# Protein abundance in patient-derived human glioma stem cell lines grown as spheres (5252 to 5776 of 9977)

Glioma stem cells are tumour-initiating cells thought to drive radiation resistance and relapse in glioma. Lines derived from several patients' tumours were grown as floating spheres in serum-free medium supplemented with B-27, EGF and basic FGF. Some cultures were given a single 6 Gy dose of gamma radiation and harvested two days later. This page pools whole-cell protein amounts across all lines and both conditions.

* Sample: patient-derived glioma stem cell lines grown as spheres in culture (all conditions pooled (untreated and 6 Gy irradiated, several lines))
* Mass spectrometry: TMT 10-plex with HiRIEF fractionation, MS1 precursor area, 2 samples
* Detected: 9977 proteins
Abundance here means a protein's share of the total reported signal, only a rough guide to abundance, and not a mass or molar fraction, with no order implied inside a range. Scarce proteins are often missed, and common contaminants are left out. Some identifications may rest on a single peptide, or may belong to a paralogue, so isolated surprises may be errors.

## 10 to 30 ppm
* ABRACL
* ACP2
* ACSBG1
* ACSF2
* ADGRB1
* AEBP1
* AFG2B
* AGA
* AGAP2
* AGTRAP
* AKAP1
* AKAP10
* ALKBH1
* ALMS1
* ANKRD11
* ANKRD36B
* ANKS6
* ANTXR1
* AP3B2
* APBB1
* APCS
* ARC
* ARFRP1
* ARHGEF10
* ARHGEF26
* ARHGEF3
* ARL15
* ARMCX1
* ARMCX2
* ARMH3
* ARNT2
* ASF1B
* ASPSCR1
* ATF6
* AUTS2
* AVEN
* B3GALT6
* BAZ2A
* BBOX1
* BBX
* BCL7A
* BCS1L
* BDH1
* BEND3
* BET1L
* BIRC2
* BLOC1S4
* BMP2K
* BORCS6
* BSCL2
* BUB1B
* C19orf25
* C19orf47
* C1orf198
* C1orf226
* C6orf120
* CABIN1
* CARD8
* CARHSP1
* CCDC88C
* CCDC9B
* CCNA2
* CCNB2
* CCND1
* CCNH
* CD55
* CD82
* CENPB
* CENPK
* CFAP263
* CHDH
* CHN1
* CHPF
* CHSY1
* CIAO2A
* CISD3
* CLK1
* CLMP
* CMC2
* CMIP
* CNRIP1
* COL19A1
* COL4A1
* COL5A2
* COMMD2
* COMMD3
* COMMD7
* COMMD8
* COMMD9
* COMT
* CPSF4
* CRADD
* CRELD1
* CTHRC1
* CUEDC1
* CXXC1
* CYP24A1
* DAAM1
* DCAF16
* DCP1B
* DCP2
* DCTN6
* DDX28
* DDX3Y
* DDX51
* DEF6
* DENND2B
* DGLUCY
* DHRS13
* DHX34
* DHX37
* DIAPH3
* DICER1
* DIP2A
* DIPK2A
* DMTN
* DNAJC16
* DNAL1
* DNTTIP1
* DOP1B
* DPH2
* DPP8
* DSG2
* DSP
* DUS2
* DVL3
* DYM
* EAPP
* EED
* EMC4
* EML2
* ENG
* ERF
* ERG28
* EVI5L
* EXD2
* F8A1
* FAAH
* FAM117B
* FAM171A1
* FAM193A
* FAM32A
* FBLIM1
* FBXO21
* FBXO7
* FERRY3
* FGF13
* FHIP1B
* FKBP11
* FN1
* FOLH1
* FOSL1
* FOXJ3
* FRMD8
* FUCA2
* FUT11
* FUT8
* GABPB1
* GAPVD1
* GCAT
* GCFC2
* GGA2
* GID8
* GJA1
* GLI3
* GNG11
* GNG5
* GPAT3
* GPAT4
* GPATCH1
* GPM6B
* GPN2
* GRAMD1A
* GRIK3
* GRK2
* GSKIP
* GUK1
* HACL1
* HAUS7
* HAX1
* HCCS
* HDAC4
* HDAC5
* HDHD3
* HEATR5B
* HEATR6
* HEXD
* HIF1AN
* HINT3
* HPCAL4
* HPD
* HPS6
* HSP90AB3P
* IBA57
* IFI35
* IFITM2
* IMMT
* ING1
* ING3
* INPP5B
* INTS11
* INTS12
* INTS5
* INTS8
* IP6K1
* IRF2BP1
* ITGB4
* JADE1
* KAT2B
* KATNB1
* KBTBD11
* KCTD15
* KDM4A
* KGD4
* KIF13A
* KIF16B
* KIF1B
* KLHL29
* KMT2B
* KMT2C
* L1CAM
* LATS1
* LDAH
* LDLRAP1
* LIMK1
* LOXL1
* LPCAT1
* LRP5
* LRRC1
* LRRC42
* MAF1
* MAGEH1
* MAML1
* MAN2A2
* MANBA
* MAP2K6
* MAP3K3
* MAP3K6
* MAP7D3
* MAPKAPK3
* MARK1
* MASP1
* MDP1
* ME1
* MED10
* MED15
* MED18
* MED24
* METTL15
* MEX3A
* MEX3B
* MFSD1
* MGARP
* MGAT2
* MGAT5
* MICA
* MICOS13
* MLXIP
* MRGBP
* MRM3
* MRPL28
* MRPL50
* MRPL54
* MRTFA
* MSRB2
* MTERF1
* MTMR12
* NADSYN1
* NAF1
* NARF
* NARS2
* NAT1
* NEK4
* NID2
* NKAP
* NKIRAS1
* NKTR
* NMNAT1
* NMT2
* NOM1
* NOPCHAP1
* NPTX1
* NPTXR
* NR2C1
* NRP1
* NSMCE2
* NSUN4
* NTM
* NUDT15
* NUDT16L1
* NUMA1
* NUMBL
* OLIG3
* ORC1
* OSGEP
* PACC1
* PAGE2
* PALD1
* PALM3
* PANX1
* PARD6G
* PBLD
* PCBP4
* PCDH1
* PCDHB5
* PCGF2
* PCGF6
* PCMTD2
* PCOLCE
* PDCL
* PDGFA
* PDPK1
* PEX1
* PHACTR4
* PHC3
* PHF14
* PHF21A
* PHLPP1
* PIGK
* PIK3R1
* PLEKHA8
* PLEKHO1
* PLXNB1
* PM20D2
* PMS2
* POLA2
* POLE4
* POLQ
* POLR3C
* POP4
* PPOX
* PPP2CB
* PROM1
* PRRX1
* PRXL2B
* PSEN1
* PSMB9
* PSMC3IP
* PSMF1
* PSMG4
* PSTPIP2
* PTAR1
* PTCD1
* PTPRG
* PTTG1
* PUDP
* PUS1
* PUS3
* PVR
* PWP1
* QSOX2
* RAB6B
* RAC2
* RAF1
* RAI1
* RALBP1
* RAPGEF1
* RAPH1
* RBBP4
* RBFA
* RBIS
* RBM19
* RBMX2
* REEP2
* RETREG1
* RFT1
* RFX7
* RHBDF1
* RMND5A
* RNASEL
* RNF11
* RNF170
* RPAP2
* RSRC1
* RTL8C
* RUFY3
* SAPCD2
* SAT2
* SCARA3
* SCG2
* SCLY
* SCML2
* SCOC
* SDC1
* SEMA7A
* SETMAR
* SEZ6L
* SFXN5
* SGO1
* SH3BP5L
* SHFL
* SHROOM4
* SIN3B
* SIPA1
* SIRPA
* SIRT6
* SKA2
* SKP2
* SLC12A9
* SLC19A1
* SLC20A1
* SLC20A2
* SLC27A2
* SLC30A6
* SLC30A9
* SLC35F1
* SLC35F2
* SLC39A10
* SLC41A1
* SLC67A1
* SMARCAL1
* SMG6
* SNX13
* SOD3
* SP100
* SPG11
* SPICE1
* SPIN3
* SPIN4
* SPIRE1
* SPRY2
* SPTB
* SPTLC1
* SRF
* SRPX
* SSNA1
* STAT5B
* STC1
* STIM2
* STK11IP
* STK25
* STK33
* STK35
* STX2
* SUOX
* SUPT7L
* TAB2
* TADA3
* TAF12
* TAOK2
* TAOK3
* TARS2
* TASOR
* TBC1D2B
* TCEA2
* TDRKH
* TDRP
* TEAD3
* TFB2M
* TGFBR1
* TGS1
* THNSL1
* THY1
* TMEM132B
* TMEM192
* TMEM237
* TMEM30A
* TMSB10
* TNFRSF10A
* TNS1
* TOM1L1
* TOPBP1
* TRABD
* TRAF3IP1
* TRAF4
* TRAM2
* TRIB2
* TRIM27
* TRIM32
* TRIM5
* TRPM4
* TRPV2
* TSC1
* TTC12
* TTLL1
* TUBB8
* TULP3
* TXNL4B
* UBAC1
* UBE2D1
* UBE2J2
* UBN2
* UBR1
* UNC13B
* UPF3A
* URGCP
* USE1
* USP15
* USP22
* USP34
* USP4
* VARS2
* VASH1
* VIPAS39
* VPS25
* VPS37C
* VPS8
* WASF3
* WASHC2C
* WDR13
* WDR37
* WDR46
* WDR7
* WDR74
* WDSUB1
* WDTC1
* XPNPEP3
* ZBTB33
* ZBTB40
* ZC3H14
* ZDHHC17
* ZFC3H1
* ZFYVE16
* ZFYVE19
* ZNF280C
* ZNF354A
* ZNF451
* ZNF687
* ZNF740
* ZNF830
* ZNFX1
* ZNHIT1
* ZRANB3
* ZSCAN18
* ZWINT